Med16 (Mediator of RNA polymerase II transcription subunit 16) in Mus musculus

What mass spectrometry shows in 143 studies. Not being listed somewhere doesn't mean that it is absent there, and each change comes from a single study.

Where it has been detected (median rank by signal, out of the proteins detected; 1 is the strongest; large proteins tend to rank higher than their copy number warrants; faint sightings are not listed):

  lung neutrophils [no. 1100 of 3800 (1 study)]
  B16-F10 cells [no. 1900 of 7400 (1 study)]
  muscle stem cells [no. 2100 of 6900 (1 study)]
  hepatoma cells [no. 2700 of 8600 (1 study)]
  Hepa 1-6 cells [no. 2600 of 7800 (1 study)]
  tail tendon [no. 1500 of 2300 (1 study)]
  MIN6 cells [no. 2900 of 8300 (1 study)]
  brown adipose tissue [no. 2700 of 7000 (2 studies, 1700 to 3700)]
  spinal cord stem cell cultures [no. 2300 of 4900 (1 study)]
  inhibitory forebrain neurons [no. 2000 of 3800 (1 study)]
  anterior presomitic mesoderm [no. 2900 of 7500 (1 study)]
  ML-1 cells [no. 2800 of 7000 (1 study)]
  somites [no. 3000 of 7500 (1 study)]
  NIH-3T3 cells [no. 2900 of 6800 (3 studies, 2400 to 3600)]
  naive CD4+ T cells [no. 2300 of 4200 (2 studies, 2100 to 2500)]
  B cells [no. 3000 of 6800 (2 studies, 2200 to 3700)]
  fetal liver HSPCs [no. 2100 of 3300 (1 study)]
  hematopoietic progenitor cells [no. 2900 of 6600 (1 study)]
  embryo head [no. 3200 of 7400 (1 study)]
  posterior presomitic mesoderm [no. 3200 of 7400 (1 study)]
  MEF cells [no. 2700 of 5100 (1 study)]
  CD4+ T cells [no. 3300 of 7200 (4 studies, 2400 to 3900)]
  preosteoclasts [no. 2900 of 5600 (1 study)]
  MH22a cells [no. 3100 of 6300 (1 study)]
  subcutaneous adipose tissue [no. 3600 of 8700 (1 study)]
  colon epithelial cells [no. 3400 of 7300 (2 studies, 2700 to 4000)]
  blood myeloid cells [no. 3100 of 6000 (1 study)]
  mini-oocytes [no. 3100 of 6000 (1 study)]
  activated CD4+ T cells [no. 2800 of 4800 (1 study)]
  visceral adipose tissue [no. 3700 of 8700 (1 study)]
  forebrain excitatory neurons [no. 2700 of 4700 (1 study)]
  MutuDC cells [no. 3200 of 6400 (1 study)]
  spleen B cells [no. 3100 of 5900 (2 studies, 2700 to 3500)]
  C2C12 cells [no. 3500 of 7200 (1 study)]
  soleus muscle [no. 2800 of 4800 (1 study)]
  embryonic stem cells [no. 3300 of 6600 (8 studies, middle half 3000 to 3800)]
  Pfa1 cells [no. 2600 of 4100 (1 study)]
  embryonic fibroblasts [no. 3400 of 6700 (13 studies, middle half 3100 to 3900)]
  neocortex [no. 3000 of 5100 (1 study)]
  Th2 cells [no. 3600 of 7200 (2 studies, 3400 to 3700)]
  colon epithelium (Mus musculus with Citrobacter rodentium) [no. 3400 of 6300 (1 study)]
  lymph node T cells [no. 3500 of 7000 (1 study)]
  T cells [no. 3300 of 6100 (3 studies, 2200 to 4700)]
  activated B cells [no. 3800 of 7800 (2 studies, 3500 to 4000)]
  N9 microglia [no. 3400 of 6300 (1 study)]
  spinal cord macrophages [no. 3900 of 8400 (1 study)]
  blood progenitor cells [no. 3900 of 8300 (1 study)]
  mIMCD-3 cells [no. 3100 of 5100 (2 studies, 2900 to 3300)]
  NSC-34 cells [no. 3400 of 6300 (1 study)]
  head [no. 3300 of 5800 (1 study)]
  embryo [no. 3300 of 5700 (1 study)]
  lung adenocarcinoma cells [no. 3300 of 5500 (1 study)]
  cortical neurons [no. 3300 of 5500 (3 studies, 1600 to 4300)]
  spermatogonia [no. 3500 of 5900 (2 studies, 2800 to 4100)]
  ileum [no. 3500 of 6100 (1 study)]
  retinal progenitor cells [no. 3100 of 4700 (1 study)]
  round spermatids [no. 3800 of 7000 (1 study)]
  Th17 cells [no. 3600 of 6000 (1 study)]
  bone marrow-derived macrophages [no. 4100 of 7800 (3 studies, 3200 to 4400)]
  microglia [no. 4000 of 7400 (3 studies, 3300 to 5900)]
  gastruloids [no. 3500 of 5500 (1 study)]
  spinal cord neural stem cells [no. 3400 of 5400 (1 study)]
  CD8+ T cells [no. 3900 of 6800 (8 studies, middle half 3400 to 4000)]
  bone marrow [no. 4100 of 7600 (2 studies, 3900 to 4300)]
  RAW264.7 cells [no. 3700 of 6200 (1 study)]
  fibroblasts [no. 3800 of 6400 (2 studies, 3100 to 4500)]
  cytotoxic T cells [no. 3900 of 6800 (3 studies, 3600 to 4000)]
  proximal colon [no. 3700 of 5900 (1 study)]
  immortalized bone marrow-derived macrophages [no. 3500 of 5400 (2 studies, 3000 to 4000)]
  spermatocytes [no. 4000 of 7000 (1 study)]
  tenocytes [no. 3800 of 6200 (1 study)]
  distal colon [no. 3700 of 6000 (1 study)]
  IMG microglial cells [no. 4300 of 7700 (2 studies, 4100 to 4400)]
  retina [no. 3900 of 6500 (2 studies, 3800 to 4100)]
  liver [no. 4100 of 7000 (3 studies, 3100 to 5900)]
  bone marrow inflammatory monocytes [no. 4000 of 6700 (1 study)]
  cortical astrocytes [no. 4000 of 6500 (1 study)]
  primary myoblasts [no. 3900 of 6000 (1 study)]
  pancreatic islets [no. 4700 of 8500 (2 studies, 3800 to 5500)]
  J774A.1 cells [no. 3900 of 5900 (1 study)]
  skin fibroblasts [no. 3700 of 5400 (1 study)]
  hepatocytes [no. 4300 of 7100 (2 studies, 4200 to 4400)]
  colon [no. 5000 of 9400 (2 studies, 4400 to 5700)]
  striatum [no. 4900 of 8800 (1 study)]
  spleen [no. 4900 of 8200 (4 studies, 2800 to 5600)]
  γδT17 cells [no. 4300 of 6100 (1 study)]
  small intestine [no. 4500 of 6900 (1 study)]
  brain [no. 5400 of 9700 (2 studies, 5300 to 5500)]
  cortex [no. 4500 of 6700 (1 study)]
  glomeruli [no. 5500 of 9700 (1 study)]
  podocytes [no. 4800 of 7400 (1 study)]
  pancreatic cancer cells [no. 4800 of 7100 (1 study)]
  hippocampal neurons [no. 5100 of 8000 (1 study)]
  kidney [no. 6000 of 11000 (1 study)]
  thymus [no. 5300 of 7900 (2 studies, 5200 to 5300)]
  intestinal epithelial cells [no. 5100 of 7300 (1 study)]
  primary neurons [no. 5800 of 9200 (1 study)]
  lung [no. 6100 of 8800 (4 studies, 3900 to 6400)]

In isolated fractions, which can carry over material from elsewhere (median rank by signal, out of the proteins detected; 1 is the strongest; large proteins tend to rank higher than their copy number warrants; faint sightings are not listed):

  C2C12 cells, nucleus [no. 810 of 5800 (1 study)]

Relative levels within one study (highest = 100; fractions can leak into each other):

  microglia 100, cultured microglia 19, BV-2 cells 19
  hippocampus 100, cerebellum 76, cerebral cortex 16
  fractions of neural stem cells: nucleus 100, whole 54, cytosol 42
  fractions of 4T1 cells: small extracellular vesicles 100, 2800 g pellet 48, large extracellular vesicles 43, blebbisomes 26

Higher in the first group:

  mouse oocytes and preimplantation embryos | 8-cell embryo vs 4-cell embryo | quantified only in 8-cell (n=3)
  primary B cells from mouse lymph nodes | activated vs naive | 1.7x (n=3)
  EpCAM+ colonic epithelial cells sorted from distal colon of C57BL/6 mice | wild-type C. rodentium-attached cells (6 dpi) vs uninfected | 1.4x (n=3)
  EpCAM+ colonic epithelial cells sorted from distal colon of C57BL/6 mice | CRM12 C. rodentium-attached cells (6 dpi) vs uninfected | 1.4x (n=3)
  mouse embryonic stem cell-derived gastruloids | 48 h vs 0 h | 1.6x (n=3)
  mouse embryonic stem cell-derived gastruloids | 72 h vs 0 h | 1.8x (n=3)
  mouse embryonic stem cell-derived gastruloids | 96 h vs 0 h | 1.6x (n=3)
  mouse embryonic stem cell-derived gastruloids | 120 h vs 0 h | 1.7x (n=3)
  sorted male germ cells from mouse testis | early pachytene vs zygotene spermatocytes | 1.9x (n=3)

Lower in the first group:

  kidney of C57BL/6J mice | 4 weeks vs 1 week of age | 1.8x (n=10)
  mouse kidney medullary (KM) cells | ethanol vs untreated, in Bbs4 knockout cells | quantified only in Bbs4 KO untreated (n=3)
  mouse macrophages in culture | Neisseria OMVs (50 µg/mL, 24 h) vs PBS | 1.6x (n=3)
  sorted male germ cells from mouse testis | zygotene vs leptotene spermatocytes | 1.8x (n=3)

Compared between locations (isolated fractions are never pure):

  mouse neural stem cells | nucleus vs whole cell input | 1.9x higher (n=4)
  mouse neural stem cells | nucleus vs cytosol | 2.4x higher (n=4)